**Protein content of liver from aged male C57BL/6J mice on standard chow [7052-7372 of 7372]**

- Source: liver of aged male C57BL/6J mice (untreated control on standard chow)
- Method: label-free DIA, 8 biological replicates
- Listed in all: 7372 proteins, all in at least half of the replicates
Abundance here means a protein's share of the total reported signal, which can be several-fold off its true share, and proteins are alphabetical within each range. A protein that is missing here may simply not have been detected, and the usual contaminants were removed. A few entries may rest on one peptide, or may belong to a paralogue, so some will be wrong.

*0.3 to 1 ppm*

| gene | description |
| --- | --- |
| Abca7 | ATP-binding cassette sub-family A member 7 |
| Abcg3 | ATP-binding cassette sub-family G member 3 |
| Ace | Angiotensin-converting enzyme |
| Actr8 | Actin-related protein 8 |
| Adamts4 | A disintegrin and metalloproteinase with thrombospondin motifs 4 |
| Adarb1 | Double-stranded RNA-specific editase 1 |
| Ag2 | Uncharacterized protein C11orf96 homolog |
| Ahdc1 | Transcription factor Gibbin |
| Aig1 | Androgen-induced gene 1 protein |
| Anapc5 | Anaphase-promoting complex subunit 5 |
| Ankrd52 | Serine/threonine-protein phosphatase 6 regulatory ankyrin repeat subunit C |
| Ap5m1 | AP-5 complex subunit mu-1 |
| Apc | Adenomatous polyposis coli protein |
| Arhgap27 | Rho GTPase-activating protein 27 |
| Ark2n | Protein ARK2N |
| Arl2bp | ADP-ribosylation factor-like protein 2-binding protein |
| Arl6 | ADP-ribosylation factor-like protein 6 |
| Arsk | Arylsulfatase K |
| Atg16l2 | Protein Atg16l2 |
| Atraid | All-trans retinoic acid-induced differentiation factor |
| Atxn1 | Ataxin-1 |
| Atxn1l | Ataxin-1-like |
| B4galt7 | Beta-1,4-galactosyltransferase 7 |
| Bach1 | Transcription regulator protein BACH1 |
| Baz2a | Bromodomain adjacent to zinc finger domain protein 2A |
| Bmal1 | Basic helix-loop-helix ARNT-like protein 1 |
| Brd7 | Bromodomain-containing protein 7 |
| Brms1 | Breast cancer metastasis-suppressor 1 homolog |
| Btbd1 | BTB/POZ domain-containing protein 1 |
| Btk | Tyrosine-protein kinase BTK |
| Btnl9 | Butyrophilin-like protein 9 |
| Bud13 | BUD13 homolog |
| C5ar1 | C5a anaphylatoxin chemotactic receptor 1 |
| Camsap1 | Calmodulin-regulated spectrin-associated protein 1 |
| Cav2 | Caveolin-2 |
| Cblc | E3 ubiquitin-protein ligase CBL-C |
| Ccdc85c | Coiled-coil domain-containing protein 85C |
| Cd200 | OX-2 membrane glycoprotein |
| Cd300a | CMRF35-like molecule 8 |
| Cd93 | Complement component C1q receptor |
| Cdk17 | Cyclin-dependent kinase 17 |
| Cep290 | Centrosomal protein of 290 kDa |
| Chd1 | Chromodomain-helicase-DNA-binding protein 1 |
| Chia | Acidic mammalian chitinase |
| Cntfr | Ciliary neurotrophic factor receptor subunit alpha |
| COA4 | Cytochrome c oxidase assembly factor 4 homolog, mitochondrial |
| Cox18 | Cytochrome c oxidase assembly protein COX18, mitochondrial |
| Cptp | Ceramide-1-phosphate transfer protein |
| Crb3 | Protein crumbs homolog 3 |
| Cuedc2 | CUE domain-containing protein 2 |
| Cyb5r4 | Cytochrome b5 reductase 4 |
| Dcp1a | mRNA-decapping enzyme 1A |
| Dcun1d5 | DCN1-like protein 5 |
| Ddx49 | Probable ATP-dependent RNA helicase DDX49 |
| Dnajc15 | DnaJ homolog subfamily C member 15 |
| Dnase1l3 | Deoxyribonuclease gamma |
| Dnmt3a | DNA (cytosine-5)-methyltransferase 3A |
| Dusp22 | Dual specificity protein phosphatase 22 |
| Dusp6 | Dual specificity protein phosphatase 6 |
| Eapp | E2F-associated phosphoprotein |
| Edem1 | ER degradation-enhancing alpha-mannosidase-like protein 1 |
| Ehmt2 | Histone-lysine N-methyltransferase EHMT2 |
| Emc9 | ER membrane protein complex subunit 9 |
| Enpp5 | Ectonucleotide pyrophosphatase/phosphodiesterase family member 5 |
| Epx | Eosinophil peroxidase |
| Eri1 | 3'-5' exoribonuclease 1 |
| Ern1 | Serine/threonine-protein kinase/endoribonuclease IRE1 |
| Ess2 | Splicing factor ESS-2 homolog |
| Fam168a | Protein FAM168A |
| Fam174a | Membrane protein FAM174A |
| Fam20c | Extracellular serine/threonine protein kinase FAM20C |
| Fam3d/Fam3a | Protein FAM3D |
| Fbln2 | Fibulin-2 |
| Fibp | Acidic fibroblast growth factor intracellular-binding protein |
| Flcn | Folliculin |
| Fmod | Fibromodulin |
| Foxp1 | Forkhead box protein P1 |
| Frs2 | Fibroblast growth factor receptor substrate 2 |
| Fuca2 | Plasma alpha-L-fucosidase |
| Fut8 | Alpha-(1,6)-fucosyltransferase |
| Fxyd2 | Sodium/potassium-transporting ATPase subunit gamma |
| Galnt7 | N-acetylgalactosaminyltransferase 7 |
| Gas2l1 | GAS2-like protein 1 |
| Gbp5 | Guanylate-binding protein 5 |
| Gcgr | Glucagon receptor |
| Gemin2 | Gem-associated protein 2 |
| Get1 | Guided entry of tail-anchored proteins factor 1 |
| Gp5 | Platelet glycoprotein V |
| Gpatch2 | G patch domain-containing protein 2 |
| Gpatch4 | G patch domain-containing protein 4 |
| Gpc6 | Glypican-6 |
| Gramd4 | GRAM domain-containing protein 4 |
| Grm1 | Metabotropic glutamate receptor 1 |
| Gxylt1 | Glucoside xylosyltransferase 1 |
| Hdac4 | Histone deacetylase 4 |
| Hddc2 | 5'-deoxynucleotidase HDDC2 |
| Hemk1 | MTRF1L release factor glutamine methyltransferase |
| Heph | Hephaestin |
| Higd1a | HIG1 domain family member 1A, mitochondrial |
| Hira | Protein HIRA |
| Hps5 | BLOC-2 complex member HPS5 |
| Igf2bp2 | Insulin-like growth factor 2 mRNA-binding protein 2 |
| Ikbip | Inhibitor of nuclear factor kappa-B kinase-interacting protein |
| Ino80b | INO80 complex subunit B |
| Irak2 | Interleukin-1 receptor-associated kinase-like 2 |
| Itpkc | Inositol-trisphosphate 3-kinase C |
| Jmy | Junction-mediating and -regulatory protein |
| Kansl3 | KAT8 regulatory NSL complex subunit 3 |
| Katnb1 | Katanin p80 WD40 repeat-containing subunit B1 |
| Kdr | Vascular endothelial growth factor receptor 2 |
| Klf13 | Krueppel-like factor 13 |
| Klf3 | Krueppel-like factor 3 |
| Knop1 | Lysine-rich nucleolar protein 1 |
| Kri1 | Protein KRI1 homolog |
| Lbh | Protein LBH |
| Leng8 | Leukocyte receptor cluster member 8 homolog |
| Llgl1 | Lethal(2) giant larvae protein homolog 1 |
| Llph | Protein LLP homolog |
| Lpcat1 | Lysophosphatidylcholine acyltransferase 1 |
| Ltbp1 | Latent-transforming growth factor beta-binding protein 1 |
| Lyrm2 | LYR motif-containing protein 2 |
| Lyst | Lysosomal-trafficking regulator |
| Malt1 | Mucosa-associated lymphoid tissue lymphoma translocation protein 1 homolog |
| Map1a | Microtubule-associated protein 1A |
| Map4k2 | Mitogen-activated protein kinase kinase kinase kinase 2 |
| Mapk8ip3 | C-Jun-amino-terminal kinase-interacting protein 3 |
| Mapkap1 | Target of rapamycin complex 2 subunit MAPKAP1 |
| Mapkapk3 | MAP kinase-activated protein kinase 3 |
| Med15 | Mediator of RNA polymerase II transcription subunit 15 |
| Med8 | Mediator of RNA polymerase II transcription subunit 8 |
| Mettl17 | Ribosome assembly protein METTL17, mitochondrial |
| Mettl3 | N(6)-adenosine-methyltransferase catalytic subunit METTL3 |
| Mib2 | E3 ubiquitin-protein ligase MIB2 |
| Mki67 | Proliferation marker protein Ki-67 |
| Mmadhc | Cobalamin trafficking protein CblD |
| Mon1b | Vacuolar fusion protein MON1 homolog B |
| Mrtfa | Myocardin-related transcription factor A |
| Mt2 | Metallothionein-2 |
| Mthfr | Methylenetetrahydrofolate reductase (NADPH) |
| Mzt2 | Mitotic-spindle organizing protein 2 |
| Ncoa6 | Nuclear receptor coactivator 6 |
| Nhej1 | Non-homologous end-joining factor 1 |
| Nkrf | NF-kappa-B-repressing factor |
| Nol3 | Nucleolar protein 3 |
| Nom1 | Nucleolar MIF4G domain-containing protein 1 |
| Nr1h2/Nr1h3 | Oxysterols receptor LXR-beta |
| Nr2c2ap | Nuclear receptor 2C2-associated protein |
| Nrde2 | Nuclear exosome regulator NRDE2 |
| Nrp2 | Neuropilin-2 |
| Nsrp1 | Nuclear speckle splicing regulatory protein 1 |
| Nsun5 | 28S rRNA (cytosine-C(5))-methyltransferase |
| Nthl1 | Endonuclease III-like protein 1 |
| Nudt22 | Uridine diphosphate glucose pyrophosphatase NUDT22 |
| Nup42 | Nucleoporin NUP42 |
| Nxn | Nucleoredoxin |
| Orc4 | Origin recognition complex subunit 4 |
| Otud5 | OTU domain-containing protein 5 |
| P3h1 | Prolyl 3-hydroxylase 1 |
| Pagr1a | PAXIP1-associated glutamate-rich protein 1A |
| Paxip1 | PAX-interacting protein 1 |
| Pbxip1 | Pre-B-cell leukemia transcription factor-interacting protein 1 |
| Pcdha4/Pcdha10 | Protocadherin alpha-4 |
| Pcnx3 | Pecanex-like protein 3 |
| Pcp4l1 | Purkinje cell protein 4-like protein 1 |
| Pdia2 | Protein disulfide-isomerase A2 |
| Phf1 | PHD finger protein 1 |
| Phf14 | PHD finger protein 14 |
| Phf23 | PHD finger protein 23 |
| Pik3r6 | Phosphoinositide 3-kinase regulatory subunit 6 |
| Pirb | Paired immunoglobulin-like receptor B |
| Pkp3 | Plakophilin-3 |
| Plekha2 | Pleckstrin homology domain-containing family A member 2 |
| Plekha8 | Pleckstrin homology domain-containing family A member 8 |
| Plekhm1 | Pleckstrin homology domain-containing family M member 1 |
| Pnpla2 | Patatin-like phospholipase domain-containing protein 2 |
| Pola2 | DNA polymerase alpha subunit B |
| Ppp4r4 | Serine/threonine-protein phosphatase 4 regulatory subunit 4 |
| Prkcz | Protein kinase C zeta type |
| Prmt3 | Protein arginine N-methyltransferase 3 |
| Q8C0X8 | Sperm motility kinase X |
| Rab20 | Ras-related protein Rab-20 |
| Rab39b | Ras-related protein Rab-39B |
| Rbis | Ribosomal biogenesis factor |
| Rbm12b2/Rbm12b1 | RNA-binding protein 12B-B |
| Rc3h2/Rc3h1 | Roquin-2 |
| Rfxap | Regulatory factor X-associated protein |
| Rif1 | Telomere-associated protein RIF1 |
| Rlim | E3 ubiquitin-protein ligase RLIM |
| Rnasel | 2-5A-dependent ribonuclease |
| Rnf146 | E3 ubiquitin-protein ligase RNF146 |
| RO60 | RNA-binding protein Ro60 |
| Robo2 | Roundabout homolog 2 |
| Rrm2 | Ribonucleoside-diphosphate reductase subunit M2 |
| Rspry1 | RING finger and SPRY domain-containing protein 1 |
| Rxrb | Retinoic acid receptor RXR-beta |
| Samd4a | Protein Smaug homolog 1 |
| Scarf2 | Scavenger receptor class F member 2 |
| Sdc3 | Syndecan-3 |
| Sec14l1 | SEC14-like protein 1 |
| Senp1 | Sentrin-specific protease 1 |
| Sesn3 | Sestrin-3 |
| Sfswap | Splicing factor, suppressor of white-apricot homolog |
| Sgk3 | Serine/threonine-protein kinase Sgk3 |
| Shq1 | Protein SHQ1 homolog |
| Shroom3 | Protein Shroom3 |
| Slc13a3 | Na(+)/dicarboxylate cotransporter 3 |
| Slc15a3 | Solute carrier family 15 member 3 |
| Slc1a5 | Neutral amino acid transporter B(0) |
| Slc25a26 | Mitochondrial S-adenosylmethionine carrier protein |
| Slc37a2 | Glucose-6-phosphate exchanger SLC37A2 |
| Slc38a2 | Sodium-coupled neutral amino acid symporter 2 |
| Slc38a9 | Neutral amino acid transporter 9 |
| Slc41a3 | Solute carrier family 41 member 3 |
| Slc45a3 | Solute carrier family 45 member 3 |
| Slc4a7 | Sodium bicarbonate cotransporter 3 |
| Slc50a1 | Sugar transporter SWEET1 |
| Slc7a7 | Y+L amino acid transporter 1 |
| Smarcad1 | SWI/SNF-related matrix-associated actin-dependent regulator of chromatin subfamily A containing DEAD/H box 1 |
| Smarcal1 | SWI/SNF-related matrix-associated actin-dependent regulator of chromatin subfamily A-like protein 1 |
| Smc5 | Structural maintenance of chromosomes protein 5 |
| Smn1 | Survival motor neuron protein |
| Snap25 | Synaptosomal-associated protein 25 |
| Snx14 | Sorting nexin-14 |
| Snx24 | Sorting nexin-24 |
| Sp2 | Transcription factor Sp2 |
| Spata13 | Spermatogenesis-associated protein 13 |
| Spn | Leukosialin |
| Srfbp1 | Serum response factor-binding protein 1 |
| Stn1 | CST complex subunit STN1 |
| Stx3 | Syntaxin-3 |
| Supt7l | STAGA complex 65 subunit gamma |
| Suz12 | Polycomb protein Suz12 |
| Sync | Syncoilin |
| Tab1 | TGF-beta-activated kinase 1 and MAP3K7-binding protein 1 |
| Tab3 | TGF-beta-activated kinase 1 and MAP3K7-binding protein 3 |
| Tac1 | Protachykinin-1 |
| Taf4b | Transcription initiation factor TFIID subunit 4B |
| Taf5l | TAF5-like RNA polymerase II p300/CBP-associated factor-associated factor 65 kDa subunit 5L |
| Tbc1d8 | TBC1 domain family member 8 |
| Tes | Testin |
| Tgfb1 | Transforming growth factor beta-1 proprotein |
| Thbd | Thrombomodulin |
| Tjap1 | Tight junction-associated protein 1 |
| Tmem131 | Transmembrane protein 131 |
| Tmem141 | Transmembrane protein 141 |
| Tmem51 | Transmembrane protein 51 |
| Tmem62 | Transmembrane protein 62 |
| Tnrc6a | Trinucleotide repeat-containing gene 6A protein |
| Tor4a | Torsin-4A |
| Traf2 | TNF receptor-associated factor 2 |
| Trim24 | Transcription intermediary factor 1-alpha |
| Trmt44 | Probable tRNA (uracil-O(2)-)-methyltransferase |
| Tubb2b | Tubulin beta-2B chain |
| Ubash3b | Ubiquitin-associated and SH3 domain-containing protein B |
| Ulk1 | Serine/threonine-protein kinase ULK1 |
| Usf2 | Upstream stimulatory factor 2 |
| Vav3 | Guanine nucleotide exchange factor VAV3 |
| Vps13b | Intermembrane lipid transfer protein VPS13B |
| Vsir | V-type immunoglobulin domain-containing suppressor of T-cell activation |
| Wrap73 | WD repeat-containing protein WRAP73 |
| Zcrb1 | Zinc finger CCHC-type and RNA-binding motif-containing protein 1 |
| Zfp62/Znf22 | Zinc finger protein 62 |
| Znf276 | Zinc finger protein 276 |
| Znf318 | Zinc finger protein 318 |
| Znf428 | Zinc finger protein 428 |
| Znf511 | Zinc finger protein 511 |
| Znf652 | Zinc finger protein 652 |
| Znf787 | Zinc finger protein 787 |

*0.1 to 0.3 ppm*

| gene | name |
| --- | --- |
| Abl2 | Tyrosine-protein kinase ABL2 |
| Arhgef17 | Rho guanine nucleotide exchange factor 17 |
| B3GNT2 | N-acetyllactosaminide beta-1,3-N-acetylglucosaminyltransferase 2 |
| C9orf72 | Guanine nucleotide exchange factor C9orf72 homolog |
| Ccdc59 | Thyroid transcription factor 1-associated protein 26 |
| Cdan1 | Codanin-1 |
| Cdk19/Cdk8 | Cyclin-dependent kinase 19 |
| Cmss1 | Protein CMSS1 |
| Dpy19l4 | Probable C-mannosyltransferase DPY19L4 |
| E2f4 | Transcription factor E2F4 |
| F3 | Tissue factor |
| Fam120b | Constitutive coactivator of peroxisome proliferator-activated receptor gamma |
| Foxn3 | Forkhead box protein N3 |
| Gimap3 | GTPase IMAP family member 3 |
| Gkap1 | G kinase-anchoring protein 1 |
| Igfbp1 | Insulin-like growth factor-binding protein 1 |
| Il18bp | Interleukin-18-binding protein |
| Jam3 | Junctional adhesion molecule C |
| Kmt2b | Histone-lysine N-methyltransferase 2B |
| Krit1 | Krev interaction trapped protein 1 |
| Lect2 | Leukocyte cell-derived chemotaxin-2 |
| Lpar1 | Lysophosphatidic acid receptor 1 |
| Maf1 | Repressor of RNA polymerase III transcription MAF1 homolog |
| Med11 | Mediator of RNA polymerase II transcription subunit 11 |
| Med29 | Mediator of RNA polymerase II transcription subunit 29 |
| Mettl14 | N(6)-adenosine-methyltransferase non-catalytic subunit METTL14 |
| Nek3 | Serine/threonine-protein kinase Nek3 |
| Nol10 | Nucleolar protein 10 |
| Phf10 | PHD finger protein 10 |
| Phldb1 | Pleckstrin homology-like domain family B member 1 |
| Pign | GPI ethanolamine phosphate transferase 1 |
| Ppp1r14b | Protein phosphatase 1 regulatory subunit 14B |
| Prr16 | Protein Largen |
| Pyurf | Protein preY, mitochondrial |
| Rab6b | Ras-related protein Rab-6B |
| Rin2 | Ras and Rab interactor 2 |
| Selenom | Selenoprotein M |
| Sh3bp5 | SH3 domain-binding protein 5 |
| Syde1 | Rho GTPase-activating protein SYDE1 |
| Tec | Tyrosine-protein kinase Tec |
| Tgs1 | Trimethylguanosine synthase |
| Thumpd2 | U6 snRNA (guanine-N(2))-methyltransferase THUMPD2 |
| Tmem128 | Transmembrane protein 128 |
| Tnfrsf1b | Tumor necrosis factor receptor superfamily member 1B |
| Ttc33 | Tetratricopeptide repeat protein 33 |
| Tubgcp6 | Gamma-tubulin complex component 6 |
| Usb1 | U6 snRNA phosphodiesterase 1 |
| Usp34 | Ubiquitin carboxyl-terminal hydrolase 34 |
| Vasn | Vasorin |
| Yaf2 | YY1-associated factor 2 |
| Zc3h8 | Zinc finger CCCH domain-containing protein 8 |

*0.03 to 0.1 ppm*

| gene | protein |
| --- | --- |
| Bcl7a | B-cell CLL/lymphoma 7 protein family member A |
| Hirip3 | HIRA-interacting protein 3 |